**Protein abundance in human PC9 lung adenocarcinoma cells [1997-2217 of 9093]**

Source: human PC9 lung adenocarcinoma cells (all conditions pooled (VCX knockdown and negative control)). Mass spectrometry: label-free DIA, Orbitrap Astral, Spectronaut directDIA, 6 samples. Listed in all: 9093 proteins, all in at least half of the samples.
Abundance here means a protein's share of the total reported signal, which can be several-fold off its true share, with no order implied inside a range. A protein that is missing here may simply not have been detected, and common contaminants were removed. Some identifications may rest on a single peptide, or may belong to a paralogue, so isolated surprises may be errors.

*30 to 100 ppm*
100913030, sulfate transporter
101943240, general transcription factor 3C polypeptide 1
102467484, sphingomyelin phosphodiesterase 4 isoform 1
10334859, creatine kinase U-type, mitochondrial precursor
106507164, ras-related protein Rab-12
10764847, NADH dehydrogenase [ubiquinone] 1 beta subcomplex subunit 7
10863895, thymosin beta-10
10863903, E3 ubiquitin-protein ligase TRIP12
10864047, epidermal growth factor receptor substrate 15-like 1 isoform 2
110681719, transmembrane protein 245
111118981, NADPH:adrenodoxin oxidoreductase, mitochondrial isoform 1 precursor
112293277, dnaJ homolog subfamily C member 8
11527402, integral membrane protein 2B
115529451, nucleolar transcription factor 1 isoform b
11559925, probable Xaa-Pro aminopeptidase 3 isoform 1
116235460, YTH domain family protein 3 isoform a
116805327, methylcrotonoyl-CoA carboxylase subunit alpha, mitochondrial precursor
116805340, glycine--tRNA ligase precursor
116812567, ras-related protein Rab-25
116812573, spliceosome-associated protein CWC15 homolog
116875831, regulator of microtubule dynamics protein 1
117553580, AP-3 complex subunit delta-1 isoform 2
117676365, tumor necrosis factor alpha-induced protein 8 isoform a
118722349, RNA-binding protein 12B
119395729, lysosomal protective protein isoform a precursor
119466532, laminin subunit alpha-2 isoform b precursor
123173757, ribonucleoprotein PTB-binding 1
12383056, microtubule-associated proteins 1A/1B light chain 3B
134288884, probable glutamate--tRNA ligase, mitochondrial
13489054, dual specificity mitogen-activated protein kinase kinase 2
13491166, pumilio homolog 1 isoform 2
13540594, VIP36-like protein isoform 2 precursor
13699256, nuclear inhibitor of protein phosphatase 1 isoform alpha
14149704, oxysterol-binding protein-related protein 3 isoform a
14149738, neurolysin, mitochondrial
14150100, cancer-related nucleoside-triphosphatase
14150139, partner of Y14 and mago isoform 1
145309326, laminin subunit gamma-1 precursor
148539578, disks large homolog 1 isoform 2
148839466, kalirin isoform 1
149944496, UBX domain-containing protein 7
150417999, ubiquitin-conjugating enzyme E2 Z
154448892, exportin-7
155030216, sister chromatid cohesion protein PDS5 homolog A isoform 1
15529982, U3 small nucleolar ribonucleoprotein protein IMP4
155969707, insulin-degrading enzyme isoform 1
156104891, general transcription factor IIF subunit 1
156105687, mitochondrial intermediate peptidase
156142176, mitochondrial import inner membrane translocase subunit Tim21 precursor
156564407, phospholipase D2 isoform PLD2A
156938343, talin-2
157739940, nucleoside diphosphate-linked moiety X motif 19, mitochondrial precursor
158420731, chromodomain-helicase-DNA-binding protein 3 isoform 3
158937236, puromycin-sensitive aminopeptidase
16306580, lysine-specific demethylase 2A isoform a
16306595, S-phase kinase-associated protein 2 isoform 1
16418361, protein RFT1 homolog
166235148, osteoclast-stimulating factor 1
166795297, cytoplasmic dynein 1 light intermediate chain 1
167466175, cell division cycle protein 27 homolog isoform 2
16905507, progressive ankylosis protein homolog
17136148, V-type proton ATPase subunit S1 precursor
171460958, nucleolar protein 10 isoform 1
17388799, dnaJ homolog subfamily B member 6 isoform a
17738287, secretory carrier-associated membrane protein 4
186910302, rac GTPase-activating protein 1
186928847, cirhin
187608750, cellular nucleic acid-binding protein isoform 6
189083688, exosome complex component RRP42
189491675, protein FAM136A
190014623, exosome complex exonuclease RRP44 isoform a
190341074, pyridoxal-dependent decarboxylase domain-containing protein 1
194018520, eukaryotic peptide chain release factor GTP-binding subunit ERF3A isoform 1
195546902, transcription elongation factor SPT5 isoform b
195976782, RNA polymerase-associated protein RTF1 homolog
19913369, transducin beta-like protein 3
19923796, 60S ribosomal export protein NMD3
20070349, vacuole membrane protein 1
20127519, targeting protein for Xklp2
20544145, casein kinase I isoform delta isoform 2
206597505, arf-GAP domain and FG repeat-containing protein 1 isoform 1
210147505, lipopolysaccharide-induced tumor necrosis factor-alpha factor isoform 1
21218438, transcriptional repressor p66-beta
212276070, leucine-rich repeat flightless-interacting protein 1 isoform 4
21361416, ras-related protein R-Ras2 isoform a
214010216, structural maintenance of chromosomes protein 6
21704261, protein max isoform a
21735596, programmed cell death protein 4 isoform 1
222352111, MKI67 FHA domain-interacting nucleolar phosphoprotein
22325356, PALM2-AKAP2 protein isoform 2
223718097, mitochondrial inner membrane protein OXA1L
224177528, small integral membrane protein 20
224591430, cell growth-regulating nucleolar protein
224809432, transmembrane and TPR repeat-containing protein 3
22547114, 39S ribosomal protein L10, mitochondrial isoform a precursor
226491199, coiled-coil domain-containing protein 38
23238226, cdc42 effector protein 1
24797148, selenide, water dikinase 1 isoform 1
25777736, delta-1-pyrroline-5-carboxylate dehydrogenase, mitochondrial isoform a precursor
258613977, cAMP-dependent protein kinase type I-beta regulatory subunit
260274832, enoyl-CoA delta isomerase 2, mitochondrial isoform 2
262073007, monocarboxylate transporter 1
262118282, plexin-A1 precursor
262205665, trophoblast glycoprotein precursor
262527242, tapasin isoform 2 precursor
267844826, metaxin-3 isoform 2
269847744, protein CMSS1 isoform 1
27597090, transcription elongation factor SPT6
28827795, charged multivesicular body protein 4b
28875797, chromatin target of PRMT1 protein isoform 1
28933465, syntaxin-12
289547524, rab11 family-interacting protein 1 isoform 3
294997308, dystroglycan preproprotein
296317324, guanine nucleotide-binding protein-like 3-like protein
299473756, uncharacterized protein LOC643037
300796991, mitochondrial glutamate carrier 1
302148485, enhancer of yellow 2 transcription factor homolog isoform 2
309747091, endoplasmic reticulum aminopeptidase 1 isoform b precursor
312836765, calcium-transporting ATPase type 2C member 1 isoform 2a
31542331, protein CYR61 precursor
31543415, growth arrest and DNA damage-inducible proteins-interacting protein 1
32483357, dehydrogenase/reductase SDR family member 4
33188463, 28S ribosomal protein S9, mitochondrial
333108231, tyrosine-protein phosphatase non-receptor type 2 isoform 1
33356172, nibrin
33413400, S-formylglutathione hydrolase
343887347, CD2 antigen cytoplasmic tail-binding protein 2
344179096, ATP synthase mitochondrial F1 complex assembly factor 1 isoform 1 precursor
344925845, REST corepressor 1
34878777, E3 ubiquitin-protein ligase BRE1A
34996489, PH-interacting protein
350276247, serine/threonine-protein phosphatase PP1-gamma catalytic subunit isoform 2
371874557, sorting nexin-12 isoform 1
374088036, glycerol-3-phosphate acyltransferase 3
37694067, normal mucosa of esophagus-specific gene 1 protein
380692328, probable ATP-dependent RNA helicase DDX56 isoform 2
38201627, eukaryotic translation initiation factor 4 gamma 1 isoform 2
38257153, very-long-chain (3R)-3-hydroxyacyl-[acyl-carrier protein] dehydratase 2
38570062, Golgi to ER traffic protein 4 homolog
38679912, uncharacterized protein C9orf114
388240788, prefoldin subunit 6
388240808, structural maintenance of chromosomes protein 2
40549448, guanine nucleotide exchange factor VAV2 isoform 2
41350320, melanoma-associated antigen D2
42491362, inhibitor of nuclear factor kappa-B kinase-interacting protein isoform 2
4502991, cytochrome c oxidase subunit 7B, mitochondrial precursor
4503015, copine-3
4504483, hypoxanthine-guanine phosphoribosyltransferase
4505451
4506013, protein phosphatase 1 regulatory subunit 7
4506017, serine/threonine-protein phosphatase 2A catalytic subunit alpha isoform
4506865, succinate dehydrogenase [ubiquinone] cytochrome b small subunit, mitochondrial isoform a precursor
45269137, mitofusin-1
45269145, kelch-like ECH-associated protein 1
45331213, ran-binding protein 6 isoform 1
45505163, lipolysis-stimulated lipoprotein receptor isoform 1
45545411, nck-associated protein 1 isoform 2
4557495, cleavage stimulation factor subunit 3 isoform 1
45580709, protein unc-93 homolog B1
457866836, mitochondrial fission factor isoform b
46249393, rho-related GTP-binding protein RhoG precursor
46309463, vitamin K epoxide reductase complex subunit 1-like protein 1
4757818, V-type proton ATPase subunit G 1
4758456, Golgi SNAP receptor complex member 1 isoform 1
4758668, serine palmitoyltransferase 2
4759212, tubulin-specific chaperone A
4759300, vesicle-associated membrane protein 3
4826649, 39S ribosomal protein L49, mitochondrial
4827038, tumor protein D52 isoform 3
4885413, histidine triad nucleotide-binding protein 1
4885585, SUMO-activating enzyme subunit 1 isoform a
5031579, A-kinase anchor protein 8
5031645, cytochrome c oxidase copper chaperone
5031653, pre-mRNA-splicing factor SPF27
5032137, vesicle-associated membrane protein 7 isoform 1
50593008, protein lifeguard 3
50658087, abhydrolase domain-containing protein 4
50959176, endoplasmic reticulum-Golgi intermediate compartment protein 2
50980309, U3 small nucleolar RNA-associated protein 15 homolog
51093832, GTPase-activating protein and VPS9 domain-containing protein 1
5174513, mothers against decapentaplegic homolog 3 isoform 1
52840095, mediator of RNA polymerase II transcription subunit 29
5453601, cartilage-associated protein precursor
5453634, cytoplasmic dynein 1 light intermediate chain 2
5453722, acyl-protein thioesterase 1
5454158, valine--tRNA ligase
56121818, probable dolichyl pyrophosphate Glc1Man9GlcNAc2 alpha-1,3-glucosyltransferase isoform a
5729889, protein JTB precursor
5730031, secretory carrier-associated membrane protein 2
5803048, ER lumen protein retaining receptor 1
5803149, transmembrane emp24 domain-containing protein 2 precursor
5803177, beta-2-syntrophin
58331202, ras-related protein Rap-1A
6005862, 39S ribosomal protein L3, mitochondrial
61743971, nucleoporin SEH1 isoform 1
62198237, DNA polymerase epsilon catalytic subunit A
6224979, uracil-DNA glycosylase isoform UNG1 precursor
62955803, nucleoporin NUP188 homolog
63252904, tropomyosin alpha-1 chain isoform 6
66737374, protein S100-A13
68226422, protein YIPF5 isoform a
6912396, glyoxylate reductase/hydroxypyruvate reductase
7019419, nucleolar GTP-binding protein 2
70778918, inter-alpha-trypsin inhibitor heavy chain H2 precursor
75677353, ATPase family AAA domain-containing protein 3B
75709200, phospholipid hydroperoxide glutathione peroxidase, mitochondrial isoform A precursor
75709220, cleavage stimulation factor subunit 1
7657013, protein AATF
7657441, 28 kDa heat- and acid-stable phosphoprotein
7657655, translocating chain-associated membrane protein 1
76781492, RNA exonuclease 4
7705425, 28S ribosomal protein S17, mitochondrial
7705877, hematological and neurological expressed 1 protein isoform 1
78482617, general transcription factor 3C polypeptide 2
87159824, CD151 antigen
8922534, RNA methyltransferase-like protein 1
8923448, 39S ribosomal protein L16, mitochondrial
8923579, ragulator complex protein LAMTOR1
91807122, annexin A8-like protein 2
93004088, ly6/PLAUR domain-containing protein 3 precursor
9966881, nuclear pore complex protein Nup107